## Salicylaldehyde

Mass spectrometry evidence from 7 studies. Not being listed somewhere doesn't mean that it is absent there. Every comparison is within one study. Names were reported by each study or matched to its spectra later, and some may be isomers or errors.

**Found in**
cultured cells (Acinetobacter johnsonii): 1 study
cultured cells (Acinetobacter radioresistens): 1 study
cultured cells (Escherichia coli): 1 study
bone marrow-derived macrophages (Mus musculus): 1 study
cecal contents (Mus musculus with Clostridium sporogenes): 1 study
feces (Mus musculus with Clostridium sporogenes): 1 study
blood serum (Mus musculus): 1 study
urine (Mus musculus): 1 study
heart (Mus musculus): 1 study
fruit (Prunus armeniaca): 1 study

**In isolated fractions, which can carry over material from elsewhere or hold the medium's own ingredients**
cultured cells, culture medium (Acinetobacter johnsonii): 1 study
cultured cells, culture medium (Acinetobacter radioresistens): 1 study

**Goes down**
phloem of white ash (Fraxinus americana) trees infested by emerald ash borer, sampled in a natural forest | infested gallery phloem vs adjacent uninfested phloem | quantified only in White ash adjacent phloem (n=4)